== MRPL27 – Large ribosomal subunit protein bL27m, Homo sapiens (entries 1 to 293 of 586) ==

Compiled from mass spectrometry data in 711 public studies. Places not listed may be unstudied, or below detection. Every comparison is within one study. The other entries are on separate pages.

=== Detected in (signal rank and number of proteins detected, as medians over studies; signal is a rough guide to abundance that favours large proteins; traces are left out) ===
BeWo b30 cells [no. 140 of 4000 (1 study)]
soleus muscle [no. 300 of 5800 (1 study)]
PEO1 cells [no. 410 of 6300 (1 study)]
OV231 cells [no. 480 of 7200 (1 study)]
anterior lens capsule [no. 430 of 5500 (1 study)]
OV81.2 cells [no. 1100 of 7200 (1 study)]
prostate tumor orthograft (Homo sapiens with Mus musculus) [no. 810 of 3000 (1 study)]
blastocyst [no. 1200 of 5800 (1 study)]
IMR-90 cells [no. 1400 of 7500 (1 study)]
BE(2)-C cells [no. 1300 of 5400 (2 studies, 1200 to 1400)]
2-cell embryo [no. 1400 of 6100 (1 study)]
NCI-H660 cells [no. 1700 of 9500 (1 study)]
SK-N-BE(2)-C cells [no. 1200 of 4700 (1 study)]
germinal vesicle oocytes [no. 1400 of 6000 (1 study)]
NCI-H1975 cells [no. 1700 of 7900 (1 study)]
valve interstitial cells [no. 1700 of 7600 (1 study)]
fibroblasts (Homo sapiens with Human betaherpesvirus 5) [no. 1600 of 6900 (1 study)]
MAST109 cells [no. 1800 of 8700 (1 study)]
KM12L4a cells [no. 1500 of 5600 (1 study)]
H460 cells [no. 1600 of 6500 (1 study)]
LM3 cells [no. 1400 of 5300 (1 study)]
KCNR cells [no. 1800 of 8700 (1 study)]
LS180 cells [no. 2100 of 11000 (1 study)]
BLM cells [no. 1700 of 7700 (1 study)]
GP2d cells [no. 1600 of 6700 (1 study)]
SNU-423 cells [no. 1700 of 6600 (1 study)]
Hep3B2.1-7 cells [no. 1700 of 6600 (1 study)]
OVCAR-3 cells [no. 1900 of 8700 (2 studies, 770 to 3100)]
JHOC-5 cells [no. 1700 of 6900 (2 studies)]
A431 cells [no. 1800 of 7900 (3 studies, 1800 to 2800)]
PSN1 cells [no. 2000 of 8900 (1 study)]
rectal cancer [no. 1300 of 4000 (1 study)]
oral squamous cell carcinoma [no. 1500 of 4600 (1 study)]
cancer cell lines [no. 1800 of 6900 (2 studies, 1000 to 2600)]
differentiated neurons [no. 1300 of 3200 (1 study)]
fibroblasts [no. 1800 of 6800 (3 studies, 1800 to 1900)]
MUTZ-3 cells [no. 1500 of 4200 (1 study)]
HCC1937 cells [no. 1400 of 4100 (1 study)]
SK-MEL-147 cells [no. 2000 of 8000 (1 study)]
H1299 cells [no. 2000 of 7300 (3 studies, 900 to 2400)]
Mast97 cells [no. 2200 of 8700 (1 study)]
telencephalic organoids [no. 1800 of 5900 (1 study)]
kidney [no. 1900 of 6400 (1 study)]
heart [no. 1600 of 4200 (1 study)]
LNCaP cells [no. 1900 of 6300 (5 studies, 1800 to 4000)]
MDA-MB-415 cells [no. 1500 of 4000 (1 study)]
limbal epithelial stem cells [no. 1500 of 4100 (1 study)]
double-positive cells [no. 1800 of 5800 (1 study)]
giant cell tumor of bone cells [no. 2100 of 7000 (1 study)]
LUHMES cells [no. 1700 of 4700 (2 studies, 1100 to 2300)]
neurons [no. 1900 of 5800 (1 study)]
HEK293A cells [no. 1600 of 4400 (1 study)]
SNU-C5 cells (Homo sapiens with Escherichia coli) [no. 2400 of 9100 (1 study)]
EBC-1 cells [no. 2100 of 7100 (1 study)]
U-87 MG cells [no. 2200 of 7900 (2 studies, 2000 to 2500)]
induced hepatocytes [no. 1900 of 5900 (1 study)]
aortic smooth muscle cells [no. 1800 of 5300 (1 study)]
OVSAHO cells [no. 1800 of 5000 (1 study)]
N/TERT-1 keratinocytes [no. 2100 of 6900 (1 study)]
prostate cancer cells [no. 2400 of 8400 (2 studies, 2300 to 2500)]
osteosarcoma cells [no. 2200 of 7100 (1 study)]
NCI-H2030 cells [no. 1900 of 5600 (2 studies, 1900 to 2000)]
bone marrow mesenchymal stem cells [no. 2200 of 7100 (1 study)]
osteoblasts [no. 2200 of 7100 (1 study)]
HD-MB03 cells [no. 1700 of 4300 (2 studies)]
SNU-C5 cells [no. 2300 of 8000 (1 study)]
VL-17A cells [no. 2100 of 6100 (1 study)]
SK-N-BE(2) cells [no. 2100 of 6600 (2 studies)]
neural progenitor cells [no. 2200 of 7300 (3 studies, 1700 to 4200)]
CaOV3 cells [no. 1900 of 5000 (1 study)]
heart left ventricle [no. 2200 of 6800 (2 studies, 1600 to 2800)]
VCaP cells [no. 2100 of 6300 (2 studies, 1800 to 2500)]
HepG2 cells [no. 2200 of 6300 (18 studies, middle half 1900 to 2500)]
Merkel cell carcinoma xenograft tumor (Homo sapiens with Mus musculus) [no. 2800 of 11000 (1 study)]
right atrium [no. 2000 of 5200 (2 studies, 1800 to 2200)]
MEG-01 cells [no. 2400 of 7300 (2 studies, 2000 to 2700)]
HEK293T cells (Homo sapiens with Severe acute respiratory syndrome coronavirus 2) [no. 2000 of 5200 (1 study)]
MRC-5 cells (Homo sapiens with Simian adenovirus Y25 with Severe acute respiratory syndrome coronavirus 2) [no. 2100 of 5900 (1 study)]
MD55A3 cells [no. 2400 of 7700 (1 study)]
KURAMOCHI cells [no. 2000 of 5100 (1 study)]
stem cell-derived cerebral organoids [no. 2100 of 5600 (1 study)]
A549-ACE2 cells [no. 2100 of 5700 (3 studies, 2100 to 3100)]
brainstem organoids [no. 1500 of 3000 (1 study)]
low-grade serous ovarian carcinoma cell lines [no. 2100 of 5500 (1 study)]
Ramos cells [no. 2100 of 5500 (4 studies, 1800 to 3200)]
CD4+ T cells [no. 2500 of 7700 (2 studies, 1700 to 3200)]
RD cells [no. 2500 of 7700 (2 studies, 1500 to 3400)]
SK-N-SH cells (Homo sapiens with Severe acute respiratory syndrome coronavirus 2) [no. 1900 of 4600 (1 study)]
urothelial tumoroids [no. 1700 of 3800 (1 study)]
MRC-5 cells [no. 2200 of 5900 (1 study)]
Huh7 cells (Homo sapiens with MERS coronavirus) [no. 2300 of 6900 (1 study)]
skin fibroblasts [no. 1900 of 4400 (3 studies, 1800 to 2500)]
HL-60 cells [no. 2100 of 5500 (4 studies, 990 to 2800)]
T2 cells [no. 2000 of 4700 (1 study)]
Huh7 cells (Homo sapiens with SARS coronavirus) [no. 2300 of 6500 (1 study)]
MDA-MB-231 cells [no. 2100 of 5500 (14 studies, middle half 1700 to 2600)]
melanoma tumor [no. 1500 of 2700 (1 study)]
melanoma [no. 2000 of 4800 (1 study)]
H441 cells [no. 2500 of 7700 (2 studies, 2000 to 3000)]
BT-20 cells [no. 1800 of 4000 (1 study)]
ABC-1 cells [no. 1700 of 3300 (1 study)]
HEK293 cells [no. 2400 of 7000 (34 studies, middle half 2100 to 3300)]
A549-ACE2 cells (Homo sapiens with Severe acute respiratory syndrome-related coronavirus) [no. 2200 of 5700 (1 study)]
induced pluripotent stem cells [no. 2600 of 7800 (13 studies, middle half 1800 to 4300)]
prostate cancer organoids [no. 2500 of 7100 (1 study)]
SK-OV-3 cells [no. 2000 of 4900 (2 studies, 2000 to 2100)]
RH36 cells [no. 1900 of 4300 (1 study)]
glioma stem cells [no. 2700 of 8500 (2 studies, 1700 to 3800)]
ES-2 cells [no. 2100 of 4800 (1 study)]
A549-ACE2 cells (Homo sapiens with Severe acute respiratory syndrome coronavirus 2) [no. 2300 of 6000 (2 studies, 2200 to 2300)]
pancreatic cancer cells [no. 2300 of 6300 (3 studies, 1700 to 3700)]
SH-SY5Y cells [no. 2600 of 7500 (13 studies, middle half 2000 to 3000)]
iPSC-derived cardiomyocytes [no. 2300 of 6000 (5 studies, 1900 to 3700)]
Expi293F cells [no. 1800 of 3400 (1 study)]
451Lu cells [no. 1900 of 4000 (1 study)]
HT-29 cells [no. 2600 of 7100 (6 studies, 1000 to 4300)]
myocardium [no. 1600 of 2800 (1 study)]
MEL202 R625G-DEG cells [no. 2700 of 7900 (1 study)]
neural stem cells [no. 2800 of 8400 (2 studies, 2100 to 3400)]
NIH:OVCAR-3 cells [no. 2100 of 4900 (1 study)]
ACH-3P cells [no. 1600 of 2600 (1 study)]
gingival fibroblasts (Homo sapiens with Human alphaherpesvirus 1) [no. 2200 of 5200 (1 study)]
astrocytes [no. 2100 of 4800 (2 studies, 1500 to 2700)]
neuroepithelial stem cells [no. 1800 of 3200 (1 study)]
SUM159PT cells [no. 2500 of 6400 (3 studies, 1200 to 3700)]
K029A cells [no. 2500 of 6600 (1 study)]
HK-2 cells (Homo sapiens with Severe acute respiratory syndrome coronavirus 2) [no. 2000 of 4300 (1 study)]
jejunal enterocytes [no. 2400 of 6200 (1 study)]
EA.hy926 cells [no. 2800 of 7900 (2 studies, 2600 to 2900)]
SK-MEL-28 cells [no. 3200 of 11000 (1 study)]
IGROV1 cells [no. 2200 of 5200 (1 study)]
colon [no. 2400 of 5600 (2 studies, 2200 to 2500)]
CuFi-5 cells [no. 1900 of 3700 (1 study)]
SK-N-BE(2) cells (Homo sapiens with Human alphaherpesvirus 3) [no. 2400 of 5600 (1 study)]
patient-derived glioblastoma cells [no. 2000 of 4100 (1 study)]
lung endothelial cells [no. 2900 of 8500 (1 study)]
Huh7 cells [no. 2700 of 7400 (9 studies, middle half 2200 to 3300)]
kidney endothelial cells [no. 2900 of 8500 (1 study)]
SW1463 cells [no. 2900 of 8600 (1 study)]
left ventricle [no. 2300 of 5000 (5 studies, 430 to 3300)]
LX-2 cells [no. 2700 of 7300 (2 studies, 2300 to 3100)]
intestine [no. 1600 of 2600 (1 study)]
endothelial colony forming cells [no. 2900 of 8300 (1 study)]
hepatocyte-like cells [no. 1800 of 3300 (1 study)]
22Rv1 cells [no. 2400 of 5600 (6 studies, 1700 to 2800)]
diffuse intrinsic pontine glioma cells [no. 1900 of 3300 (1 study)]
iPSC-derived macrophages [no. 3100 of 9100 (1 study)]
PANC-1 and stellate cell co-culture [no. 1500 of 2200 (1 study)]
pericytes [no. 2600 of 6500 (1 study)]
cardiac organoids [no. 2300 of 5000 (2 studies, 1300 to 3200)]
MCF-7 cells [no. 2700 of 6700 (16 studies, middle half 1900 to 3400)]
DLD-1 cells [no. 3100 of 8900 (3 studies, 2500 to 3800)]
K562 cells [no. 2700 of 6900 (14 studies, middle half 2400 to 3400)]
SW620 cells [no. 2600 of 6700 (4 studies, 1900 to 4600)]
HCT116 cells [no. 2600 of 6100 (22 studies, middle half 2400 to 3100)]
SK-N-SH cells [no. 1900 of 3300 (1 study)]
bronchial epithelial cells (Homo sapiens with Severe acute respiratory syndrome-related coronavirus) [no. 2400 of 5400 (1 study)]
T-REx-293 cells [no. 2700 of 7100 (2 studies, 2500 to 3000)]
adrenal gland [no. 2600 of 6300 (1 study)]
amniotic fluid cells [no. 1700 of 2700 (1 study)]
RKO cells [no. 2800 of 7300 (3 studies, 2400 to 2900)]
cancer-associated fibroblasts [no. 2700 of 6700 (2 studies, 2400 to 3000)]
Huh7 cells (Homo sapiens with Severe acute respiratory syndrome coronavirus 2) [no. 2500 of 5900 (2 studies, 2200 to 2800)]
PLB-985 cells [no. 2500 of 5900 (1 study)]
A549 cells (Homo sapiens with Human adenovirus C serotype 5) [no. 2500 of 5600 (1 study)]
HEK293T cells [no. 2600 of 6300 (28 studies, middle half 2200 to 3200)]
HSC-6 cells [no. 1900 of 3200 (1 study)]
Ishikawa cells [no. 2700 of 6800 (1 study)]
HT-1080 cells [no. 2700 of 6600 (4 studies, 1800 to 3800)]
pluripotent stem cells [no. 2500 of 5600 (1 study)]
interventricular septum [no. 2500 of 5400 (1 study)]
T47D cells [no. 2600 of 5900 (3 studies, 1100 to 3200)]
SNU-387 cells [no. 2700 of 6300 (2 studies, 2300 to 3100)]
blood outgrowth endothelial cells [no. 3100 of 8300 (1 study)]
U2OS cells [no. 2700 of 6600 (13 studies, middle half 1700 to 3000)]
hepatic progenitor cells [no. 2000 of 3400 (1 study)]
SaOS-2 cells [no. 2500 of 5400 (2 studies, 2200 to 2700)]
Panc-1 cells [no. 2900 of 7200 (4 studies, 2100 to 4300)]
pancreas [no. 2500 of 5500 (2 studies, 1200 to 3800)]
iPSC-derived astrocytes [no. 2800 of 6800 (4 studies, 1400 to 3200)]
urothelial tumor cells [no. 2100 of 3700 (1 study)]
PNT1A cells [no. 2500 of 5300 (1 study)]
THP-1 macrophages [no. 2500 of 5500 (6 studies, 1600 to 4700)]
C3A cells [no. 2000 of 3400 (1 study)]
MCF10A cells [no. 2900 of 7200 (5 studies, 1300 to 3800)]
SK-MEL-2 cells [no. 2800 of 6600 (1 study)]
dermal fibroblasts [no. 2600 of 5800 (6 studies, 1900 to 3900)]
induced regulatory T cells [no. 2000 of 3500 (1 study)]
SK-N-SH cells (Homo sapiens with West Nile virus) [no. 1900 of 3200 (1 study)]
IMR-32 cells [no. 1900 of 3200 (1 study)]
MIA PaCa-2 cells [no. 2700 of 6100 (7 studies, 1700 to 3900)]
GAMG cells [no. 3000 of 7400 (1 study)]
entorhinal cortex [no. 2400 of 4800 (1 study)]
HUVEC [no. 3000 of 7500 (4 studies, 2400 to 4000)]
brain endothelial cells [no. 3200 of 8500 (1 study)]
hippocampus [no. 2500 of 5300 (1 study)]
THP-1 cells [no. 2600 of 5500 (14 studies, middle half 2100 to 2800)]
kidney cortex [no. 2700 of 6200 (1 study)]
liver endothelial cells [no. 3200 of 8400 (1 study)]
HSMM-C3 cells [no. 2200 of 4100 (1 study)]
MV4-11 cells [no. 2800 of 6300 (6 studies, 1900 to 3400)]
HFF-1 cells (Homo sapiens with Human betaherpesvirus 5) [no. 2500 of 5100 (1 study)]
QBI-293 cells [no. 2900 of 7000 (1 study)]
SCC-25 cells [no. 2000 of 3300 (1 study)]
HaCaT cells [no. 2900 of 6600 (5 studies, 600 to 4100)]
left atrium [no. 2600 of 5300 (1 study)]
KM12 cells [no. 2600 of 5500 (2 studies, 2600 to 2700)]
NB1 cells [no. 3200 of 8300 (2 studies, 2700 to 3700)]
293T cells (Homo sapiens with Severe acute respiratory syndrome coronavirus 2) [no. 3100 of 7600 (1 study)]
iPSC-derived microglia [no. 2900 of 6700 (2 studies, 2600 to 3200)]
LP-1 cells [no. 3200 of 8100 (1 study)]
TIG-3 cells [no. 2900 of 6700 (1 study)]
bronchial epithelial cells [no. 2600 of 5500 (1 study)]
pericytes (Homo sapiens with Human immunodeficiency virus 1 with Severe acute respiratory syndrome coronavirus 2) [no. 2800 of 6500 (1 study)]
cultured cancer cells [no. 3200 of 8300 (1 study)]
A549 cells (Homo sapiens with Influenza A virus) [no. 3000 of 7100 (4 studies, 2000 to 3800)]
choroid plexus organoids [no. 2800 of 6300 (1 study)]
293T cells [no. 3100 of 7600 (1 study)]
breast tumor [no. 2400 of 4700 (4 studies, 1800 to 4100)]
pericytes (Homo sapiens with Severe acute respiratory syndrome coronavirus 2) [no. 2900 of 6500 (1 study)]
leukemic stem/progenitor cells [no. 3100 of 7800 (1 study)]
T cells [no. 2600 of 5300 (2 studies, 2200 to 3000)]
OMM2.3 cells [no. 2000 of 3300 (1 study)]
Calu-3 cells (Homo sapiens with Severe acute respiratory syndrome coronavirus 2) [no. 3100 of 7400 (4 studies, 2800 to 4100)]
A2780 cells [no. 3000 of 7300 (3 studies, 2100 to 3100)]
mobilized peripheral blood CD34+ cells [no. 3200 of 8300 (1 study)]
SKOV3-IP1 cells [no. 2800 of 6300 (1 study)]
gastric cancer cell lines [no. 3100 of 7500 (1 study)]
activated CD4+ T cells [no. 2100 of 3400 (1 study)]
KMS-34 cells [no. 2400 of 4700 (1 study)]
jejunal enteroids [no. 2900 of 6700 (1 study)]
A549 cells [no. 3000 of 6900 (21 studies, middle half 2000 to 3800)]
microglia [no. 3100 of 7200 (1 study)]
MDA-MB-468 cells [no. 3400 of 8800 (2 studies, 2400 to 4400)]
pancreatic cancer cell lines [no. 2100 of 3500 (1 study)]
astrocytes (Homo sapiens with Human immunodeficiency virus 1 with Severe acute respiratory syndrome coronavirus 2) [no. 2700 of 5600 (1 study)]
SW480 cells [no. 3100 of 7200 (6 studies, 1700 to 4100)]
aortic endothelial cells [no. 3400 of 8600 (1 study)]
HBEC3-KT cells [no. 2500 of 4600 (1 study)]
iPSC-derived cardiac cells [no. 3000 of 6800 (1 study)]
lung adenocarcinoma cells [no. 3100 of 7100 (2 studies, 1900 to 4300)]
occipital artery [no. 2400 of 4200 (1 study)]
WM239A cells [no. 3100 of 7200 (1 study)]
A375R cells [no. 2700 of 5600 (1 study)]
OECM-1 cells [no. 3000 of 6700 (1 study)]
transplanted colon organoids [no. 2500 of 4700 (1 study)]
iPSC-derived midbrain progenitor cells [no. 3000 of 6700 (1 study)]
proximal tubular epithelial cells [no. 2900 of 6400 (1 study)]
teratoma [no. 2200 of 3400 (1 study)]
SK-MEL-239 cells [no. 2500 of 4700 (1 study)]
kidney organoids [no. 2400 of 4200 (1 study)]
AGS cells [no. 2700 of 5300 (3 studies, 2500 to 3100)]
RPE1 cells [no. 2500 of 4600 (3 studies, 1900 to 2900)]
coronary artery endothelial cells [no. 2600 of 4700 (3 studies, 1800 to 3000)]
SK-N-SH cells (Homo sapiens with Japanese encephalitis virus) [no. 2100 of 3200 (1 study)]
vertebra bone marrow [no. 2800 of 5400 (1 study)]
BxPC-3 cells [no. 2200 of 3400 (2 studies)]
H4 neuroglioma cells [no. 2200 of 3500 (1 study)]
CD4+ CAR-T cells [no. 2700 of 5100 (1 study)]
intermediate monocytes [no. 2400 of 4100 (1 study)]
A549 cells (Homo sapiens with Severe acute respiratory syndrome coronavirus 2) [no. 2500 of 4500 (3 studies, 1700 to 4700)]
PC-3 cells [no. 3200 of 7200 (6 studies, 2800 to 4000)]
TT cells [no. 3400 of 8100 (1 study)]
LPS141 cells [no. 3100 of 6600 (1 study)]
mesenchymal stem cells [no. 3000 of 6300 (3 studies, 1800 to 4100)]
colon goblet cells [no. 3100 of 6800 (1 study)]
induced neurons [no. 3300 of 7600 (3 studies, 1800 to 3300)]
BT-549 cells [no. 3200 of 7200 (2 studies)]
acute myeloid leukemia cells [no. 2500 of 4300 (1 study)]
Panc 10.05 cells [no. 2800 of 5500 (1 study)]
astrocytes (Homo sapiens with Severe acute respiratory syndrome coronavirus 2) [no. 2900 of 5600 (1 study)]
hepatocytes [no. 2800 of 5200 (1 study)]
SD-1 cells [no. 2900 of 5700 (1 study)]
Flp-In 293 cells [no. 3300 of 7700 (1 study)]
QH cells [no. 2300 of 3500 (1 study)]
intracellular in epithelial cells (Pseudomonas aeruginosa with Homo sapiens) [no. 2500 of 4200 (1 study)]
craniopharyngioma [no. 2800 of 5300 (1 study)]
T-ALL cells [no. 3300 of 7500 (1 study)]
urothelial cells (Homo sapiens with BK polyomavirus) [no. 3300 of 7500 (1 study)]
OCI-AML3 cells [no. 2800 of 5200 (2 studies, 2300 to 3300)]
AML cells [no. 3000 of 5800 (4 studies, 2100 to 3300)]
Calu-3 cells [no. 3300 of 7400 (2 studies, 2600 to 4000)]
keratinocytes [no. 2500 of 4300 (3 studies, 2200 to 2600)]
exocrine pancreas parenchyma [no. 3000 of 5900 (1 study)]
THP-1 cells (Homo sapiens with Semliki Forest virus) [no. 2700 of 4900 (1 study)]
Hs 578T cells [no. 3000 of 5800 (1 study)]
pancreatic islets [no. 3300 of 6900 (1 study)]
naive T cells [no. 2900 of 5400 (1 study)]
KG-1 cells [no. 3000 of 6000 (1 study)]
pancreatic stellate cells [no. 2500 of 4200 (1 study)]
urothelial cells [no. 3400 of 7500 (1 study)]
SET-2 cells [no. 3000 of 5900 (1 study)]
BT-474 cells [no. 3100 of 6100 (3 studies, 2900 to 3800)]